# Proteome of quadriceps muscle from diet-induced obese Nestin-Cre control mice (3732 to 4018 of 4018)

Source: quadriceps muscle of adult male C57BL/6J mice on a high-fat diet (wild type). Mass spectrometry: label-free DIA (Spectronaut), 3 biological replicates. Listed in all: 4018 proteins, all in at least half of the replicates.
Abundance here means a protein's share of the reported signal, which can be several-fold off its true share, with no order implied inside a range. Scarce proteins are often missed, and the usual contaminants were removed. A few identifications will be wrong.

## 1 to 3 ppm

| gene name | protein name |
| --- | --- |
| Ap4b1 | AP-4 complex subunit beta-1 |
| Arid1a | AT-rich interactive domain-containing protein 1A |
| Cbx3 | Chromobox protein homolog 3 |
| Cox17 | Cytochrome c oxidase copper chaperone |
| Csad | Cysteine sulfinic acid decarboxylase |
| Csnk2a2 | Casein kinase II subunit alpha' |
| Cuedc1 | CUE domain-containing protein 1 |
| Cwf19l1 | CWF19-like protein 1 |
| Dennd10 | DENN domain-containing protein 10 |
| Dhrs7 | Dehydrogenase/reductase SDR family member 7 |
| Fam3c | Protein FAM3C |
| Gcc1 | GRIP and coiled-coil domain-containing protein 1 |
| Golph3 | Golgi phosphoprotein 3 |
| Gulo | L-gulonolactone oxidase |
| Hycc1 | Hyccin |
| Kif21a | Kinesin-like protein KIF21A |
| Mogs | Mannosyl-oligosaccharide glucosidase |
| Oga | Protein O-GlcNAcase |
| Pakap | Isoform of O54931, AKAP2_C domain-containing protein |
| Pde12 | 2',5'-phosphodiesterase 12 |
| Prkci | Protein kinase C iota type |
| Pus7 | Pseudouridylate synthase 7 homolog |
| Pym1 | Partner of Y14 and mago |
| Rab4a | Ras-related protein Rab-4A |
| Rbmxl1 | RNA binding motif protein, X-linked-like-1 |
| Rcor1 | REST corepressor 1 |
| Rps6ka1 | Ribosomal protein S6 kinase alpha-1 |
| Scrib | Protein scribble homolog |
| Slc4a1ap | FHA domain-containing protein |
| St3gal1 | CMP-N-acetylneuraminate-beta-galactosamide-alpha-2,3-sialyltransferase 1 |
| Thbs1 | Thrombospondin-1 |
| Tmem120a | Transmembrane protein 120A |
| Ubqln2 | Ubiquilin-2 |
| Ythdf3 | YTH domain-containing family protein 3 |
| Zc3h14 | Zinc finger CCCH domain-containing protein 14 |
| Zfpl1 | Zinc finger protein-like 1 |

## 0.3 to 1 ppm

| gene | name |
| --- | --- |
| Aamp | WD_REPEATS_REGION domain-containing protein |
| Abcb1a | ATP-dependent translocase ABCB1 |
| Adck1 | AarF domain-containing protein kinase 1 |
| Adissp | Adipose-secreted signaling protein |
| Adprs | ADP-ribosylhydrolase ARH3 |
| Afg2a | ATPase family gene 2 protein homolog A |
| Afm | Afamin |
| Agap3 | Arf-GAP with GTPase, ANK repeat and PH domain-containing protein 3 |
| Akap12 | A-kinase anchor protein 12 |
| Angel2 | Protein angel homolog 2 |
| Ankib1 | Ankyrin repeat and IBR domain-containing protein 1 |
| Arap3 | Arf-GAP with Rho-GAP domain, ANK repeat and PH domain-containing protein 3 |
| Arg1 | Arginase-1 |
| Arhgap5 | Rho GTPase-activating protein 5 |
| Arsb | Arylsulfatase B |
| Atg16l1 | Autophagy-related protein 16-1 |
| B4galt7 | Beta-1,4-galactosyltransferase 7 |
| Bag5 | BAG family molecular chaperone regulator 5 |
| Cacna2d2 | Voltage-dependent calcium channel subunit alpha-2/delta-2 |
| Cap1 | Adenylyl cyclase-associated protein 1 |
| Caprin1 | Caprin-1 |
| Card19 | Caspase recruitment domain-containing protein 19 |
| Castor2 | Cytosolic arginine sensor for mTORC1 subunit 2 |
| Ccar2 | Cell cycle and apoptosis regulator protein 2 |
| Ccdc6 | Coiled-coil domain-containing protein 6 |
| Cdk5rap3 | CDK5 regulatory subunit-associated protein 3 |
| Clec16a | Protein CLEC16A |
| Cnpy3 | Protein canopy homolog 3 |
| Coro1c | Coronin-1C |
| Cpeb3 | Cytoplasmic polyadenylation element-binding protein 3 |
| Cpsf6 | Isoform of Q6NVF9, Cleavage and polyadenylation specificity factor subunit 6 |
| Csnk1g1 | Casein kinase I isoform gamma-1 |
| Csnk1g3 | Isoform of Q8C4X2, Non-specific serine/threonine protein kinase |
| Ctc1 | CST complex subunit CTC1 |
| Cyp2a12 | Cytochrome P450 2A12 |
| Cyp4a10 | Cytochrome P450 4A10 |
| Ddx51 | ATP-dependent RNA helicase DDX51 |
| Ddx56 | Probable ATP-dependent RNA helicase DDX56 |
| Dffa | DNA fragmentation factor subunit alpha |
| Dhrs13 | Dehydrogenase/reductase SDR family member 13 |
| Dip2b | Isoform of Q3UH60, DIP2 disco-interacting protein 2 homolog B (Drosophila) |
| Dmgdh | Dimethylglycine dehydrogenase, mitochondrial |
| Dnaja1 | DnaJ homolog subfamily A member 1 |
| Dock1 | Dedicator of cytokinesis protein 1 |
| Dock7 | Dedicator of cytokinesis protein 7 |
| Dolpp1 | Dolichyldiphosphatase 1 |
| Dtd2 | D-aminoacyl-tRNA deacylase 2 |
| Dusp12 | Dual specificity protein phosphatase 12 |
| Entpd5 | Ectonucleoside triphosphate diphosphohydrolase 5 |
| Epb41l5 | Band 4.1-like protein 5 |
| Erc1 | ELKS/Rab6-interacting/CAST family member 1 |
| Ewsr1 | RNA-binding protein EWS |
| Exosc1 | Exosome complex component CSL4 |
| Fam131b | Isoform of Q3TY60, Protein FAM131B |
| Fbxo22 | F-box only protein 22 |
| Fgd4 | FYVE, RhoGEF and PH domain-containing protein 4 |
| Fmnl2 | Formin-like protein 2 |
| Fn3krp | Ketosamine-3-kinase |
| Folh1 | Glutamate carboxypeptidase 2 |
| Gak | Cyclin-G-associated kinase |
| Gbp6 | Guanylate-binding protein 6 |
| Ggt5 | Glutathione hydrolase 5 proenzyme |
| Glmn | Glomulin |
| Gltp | Glycolipid transfer protein |
| Gmpr2 | GMP reductase 2 |
| Gnpda1 | Glucosamine-6-phosphate deaminase 1 |
| Golga5 | Golgin subfamily A member 5 |
| Gopc | Golgi-associated PDZ and coiled-coil motif-containing protein |
| Hacd2 | Very-long-chain (3R)-3-hydroxyacyl-CoA dehydratase 2 |
| Hal | Histidine ammonia-lyase |
| Hgfac | Hepatocyte growth factor activator serine protease |
| Hip1r | Huntingtin-interacting protein 1-related protein |
| Hnrnpa0 | Heterogeneous nuclear ribonucleoprotein A0 |
| Hook1 | Protein Hook homolog 1 |
| Hrc | Histidine-rich calcium-binding protein |
| Hs1bp3 | HCLS1-binding protein 3 |
| Hsbp1 | Heat shock factor-binding protein 1 |
| Hsd17b12 | Very-long-chain 3-oxoacyl-CoA reductase |
| Hspa13 | Heat shock 70 kDa protein 13 |
| Hspa4l | Heat shock 70 kDa protein 4L |
| Ica1 | Islet cell autoantigen 1 |
| Ik | Protein Red |
| Inf2 | Isoform of Q0GNC1, Inverted formin-2 |
| Ints3 | Integrator complex subunit 3 |
| Itpr1 | Inositol 1,4,5-trisphosphate-gated calcium channel ITPR1 |
| Itpr2 | Inositol 1,4,5-trisphosphate-gated calcium channel ITPR2 |
| Jmy | Junction-mediating and -regulatory protein |
| Kctd10 | BTB/POZ domain-containing adapter for CUL3-mediated RhoA degradation protein 3 |
| Kif13b | Kinesin family member 13B |
| Kng2 | Isoform of Q6S9I3, Kininogen 2 |
| Lsg1 | Large subunit GTPase 1 homolog |
| Lsp1 | Lymphocyte-specific protein 1 |
| Man2b2 | Epididymis-specific alpha-mannosidase |
| Map3k4 | Mitogen-activated protein kinase kinase kinase 4 |
| Map3k5 | Mitogen-activated protein kinase kinase kinase 5 |
| Mcfd2 | Multiple coagulation factor deficiency protein 2 homolog |
| Med23 | Mediator of RNA polymerase II transcription subunit 23 |
| Mical3 | [F-actin]-monooxygenase MICAL3 |
| Mme | Neprilysin |
| Mprip | Isoform of P97434, Myosin phosphatase Rho-interacting protein |
| Msrb1 | Methionine-R-sulfoxide reductase B1 |
| Mtg1 | Mitochondrial ribosome-associated GTPase 1 |
| Mthfd2l | Bifunctional methylenetetrahydrofolate dehydrogenase/cyclohydrolase 2, mitochondrial |
| Mtmr12 | Myotubularin-related protein 12 |
| Mycbp2 | E3 ubiquitin-protein ligase MYCBP2 |
| Nap1l1 | Nucleosome assembly protein 1-like 1 |
| Naprt | Nicotinate phosphoribosyltransferase |
| Ncbp1 | Nuclear cap-binding protein subunit 1 |
| Ncoa5 | Nuclear receptor coactivator 5 |
| Ncor2 | Nuclear receptor corepressor 2 |
| Ndrg3 | Protein NDRG3 |
| Nelfb | Negative elongation factor B |
| Neo1 | Isoform of P97798, Neogenin |
| Nfx1 | Transcriptional repressor NF-X1 |
| Nisch | Nischarin |
| Nol11 | Nucleolar protein 11 |
| Notch2 | Neurogenic locus notch homolog protein 2 |
| Nt5c2 | Cytosolic purine 5'-nucleotidase |
| Nup214 | Nuclear pore complex protein Nup214 |
| Ormdl2 | ORM1-like protein 2 |
| Osbpl1a | Oxysterol-binding protein-related protein 1 |
| Pafah2 | Platelet-activating factor acetylhydrolase 2, cytoplasmic |
| Pars2 | Probable proline--tRNA ligase, mitochondrial |
| Pex5 | Peroxisomal targeting signal 1 receptor |
| Phaf1 | Phagosome assembly factor 1 |
| Pisd | Phosphatidylserine decarboxylase proenzyme, mitochondrial |
| Plcb1 | 1-phosphatidylinositol 4,5-bisphosphate phosphodiesterase beta-1 |
| Plekhb1 | Pleckstrin homology domain-containing family B member 1 |
| Plpp6 | Polyisoprenoid diphosphate/phosphate phosphohydrolase PLPP6 |
| Pofut1 | GDP-fucose protein O-fucosyltransferase 1 |
| Poglut3 | Protein O-glucosyltransferase 3 |
| Polr2h | DNA-directed RNA polymerases I, II, and III subunit RPABC3 |
| Ppih | Peptidyl-prolyl cis-trans isomerase H |
| Ppm1g | Protein phosphatase 1G |
| Prmt9 | Protein arginine N-methyltransferase 9 |
| Prodh | Proline dehydrogenase 1, mitochondrial |
| Prpf40a | Pre-mRNA-processing factor 40 homolog A |
| Pspc1 | Paraspeckle component 1 |
| Ptbp3 | Polypyrimidine tract-binding protein 3 |
| Pxmp4 | Peroxisomal membrane protein 4 |
| Pycr3 | Pyrroline-5-carboxylate reductase 3 |
| Rab33b | Ras-related protein Rab-33B |
| Rasa1 | RAS p21 protein activator 1 |
| Rbck1 | RanBP-type and C3HC4-type zinc finger-containing protein 1 |
| Rbm10 | RNA-binding protein 10 |
| Rbm27 | RNA-binding protein 27 |
| Rbm7 | RNA-binding protein 7 |
| Rbp1 | Retinol-binding protein 1 |
| Reep5 | Receptor expression-enhancing protein 5 |
| Rimoc1 | RAB7A-interacting MON1-CCZ1 complex subunit 1 |
| Ripor1 | Rho family-interacting cell polarization regulator 1 |
| Rmdn2 | Regulator of microtubule dynamics protein 2 |
| Rmdn3 | Regulator of microtubule dynamics protein 3 |
| Rnf213 | E3 ubiquitin-protein ligase RNF213 |
| Rrm1 | Ribonucleoside-diphosphate reductase large subunit |
| Rtf1 | RNA polymerase-associated protein RTF1 homolog |
| Rufy1 | RUN and FYVE domain-containing protein 1 |
| Rusf1 | Isoform of Q91W34, RUS family member 1 |
| Sart1 | U4/U6.U5 tri-snRNP-associated protein 1 |
| Scaf4 | SR-related and CTD-associated factor 4 |
| Scamp1 | Secretory carrier-associated membrane protein 1 |
| Septin4 | Septin-4 |
| Sfxn1 | Sideroflexin-1 |
| Sh2b1 | SH2B adapter protein 1 |
| Sh3bgrl2 | SH3 domain-binding glutamic acid-rich-like protein 2 |
| Sik3 | Serine/threonine-protein kinase SIK3 |
| Sin3a | Paired amphipathic helix protein Sin3a |
| Slc25a16 | Solute carrier family 25 member 16 |
| Slk | STE20-like serine/threonine-protein kinase |
| Smcr8 | Guanine nucleotide exchange protein SMCR8 |
| Sncg | Gamma-synuclein |
| Snrk | SNF-related serine/threonine-protein kinase |
| Sos1 | Son of sevenless homolog 1 |
| Sp1 | Transcription factor Sp1 |
| Sparc | SPARC |
| Srpk1 | SRSF protein kinase 1 |
| Srr | Serine racemase |
| Srrt | Serrate RNA effector molecule homolog |
| Srsf11 | RRM domain-containing protein |
| Ssb | Lupus La protein homolog |
| Stom | Stomatin |
| Strip1 | Striatin-interacting protein 1 |
| Stxbp6 | Syntaxin-binding protein 6 |
| Supt6h | Transcription elongation factor SPT6 |
| Tbc1d10b | TBC1 domain family member 10B |
| Tbc1d5 | TBC1 domain family member 5 |
| Tcea1 | Transcription elongation factor A protein 1 |
| Tcirg1 | V-type proton ATPase subunit a |
| Tcof1 | Treacle protein |
| Tdrp | Testis development-related protein |
| Thoc6 | THO complex subunit 6 homolog |
| Thumpd1 | THUMP domain-containing protein 1 |
| Tm9sf2 | Transmembrane 9 superfamily member 2 |
| Tmed2 | Isoform of Q9R0Q3, GOLD domain-containing protein |
| Tmem126b | Complex I assembly factor TMEM126B, mitochondrial |
| Tmem132b | Transmembrane protein 132B |
| Tmem68 | DGAT1/2-independent enzyme synthesizing storage lipids |
| Tom1l1 | TOM1-like protein 1 |
| Traf6 | TNF receptor-associated factor 6 |
| Trappc6b | Trafficking protein particle complex subunit 6B |
| Trio | Triple functional domain protein |
| Ttc39c | Tetratricopeptide repeat protein 39C |
| Ttn | Titin |
| Txndc15 | Thioredoxin domain-containing protein 15 |
| Tysnd1 | Peroxisomal leader peptide-processing protease |
| Ube4b | Ubiquitin conjugation factor E4 B |
| Ubqln4 | Ubiquilin-4 |
| Ubxn4 | UBX domain-containing protein 4 |
| Umps | Uridine 5'-monophosphate synthase |
| Vars2 | Valine--tRNA ligase, mitochondrial |
| Xpot | Isoform of Q9CRT8, Exportin-T |
| Yap1 | Transcriptional coactivator YAP1 |

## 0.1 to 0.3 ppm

| gene name | protein name |
| --- | --- |
| Adrm1 | Proteasomal ubiquitin receptor ADRM1 |
| Agxt2 | Alanine--glyoxylate aminotransferase 2, mitochondrial |
| Arhgap12 | Rho GTPase-activating protein 12 |
| Armc10 | Armadillo repeat-containing protein 10 |
| Atg5 | Autophagy protein 5 |
| Camsap1 | Calmodulin-regulated spectrin-associated protein 1 |
| Ces3b | Carboxylesterase 3B |
| Cnot10 | CCR4-NOT transcription complex subunit 10 |
| Comp | Cartilage oligomeric matrix protein |
| Extl3 | Exostosin-like 3 |
| Fbln1 | Fibulin-1 |
| Fyn | Tyrosine-protein kinase Fyn |
| Gramd4 | GRAM domain-containing protein 4 |
| Gstm7 | Isoform of Q80W21, Glutathione transferase |
| Ipo9 | Importin-9 |
| Itgb5 | Integrin beta-5 |
| MGI:2385132 | Splicing factor C9orf78 homolog |
| Myo1f | Unconventional myosin-If |
| Naa35 | N-alpha-acetyltransferase 35, NatC auxiliary subunit |
| Phip | PH-interacting protein |
| Plcg1 | 1-phosphatidylinositol 4,5-bisphosphate phosphodiesterase gamma-1 |
| Ptpn9 | Tyrosine-protein phosphatase non-receptor type 9 |
| Rab8b | Ras-related protein Rab-8B |
| Rapgef1 | Isoform of Q3UHC1, Rap guanine nucleotide exchange factor (GEF) 1 |
| Rnase4 | Isoform of Q9JJH1, RNAse_Pc domain-containing protein |
| Rock1 | Rho-associated protein kinase 1 |
| Scarb1 | Scavenger receptor class B member 1 |
| Scyl3 | Protein-associating with the carboxyl-terminal domain of ezrin |
| Sec61a1 | Protein transport protein Sec61 subunit alpha isoform 1 |
| Smyd1 | Histone-lysine N-methyltransferase Smyd1 |
| Ugt1a1 | UDP-glucuronosyltransferase 1A1 |
| Unc45a | Protein unc-45 homolog A |
| Uroc1 | Urocanate hydratase |
| Usp45 | Ubiquitin carboxyl-terminal hydrolase 45 |
| Ylpm1 | Isoform of Q9R0I7, YLP motif-containing protein 1 |
| Zfyve27 | Protrudin |

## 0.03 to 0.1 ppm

| symbol | name |
| --- | --- |
| Cyp4a14 | Cytochrome P450 4A14 |
| Nufip2 | FMR1-interacting protein NUFIP2 |

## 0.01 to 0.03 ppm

| gene | name |
| --- | --- |
| Parp14 | Protein mono-ADP-ribosyltransferase PARP14 |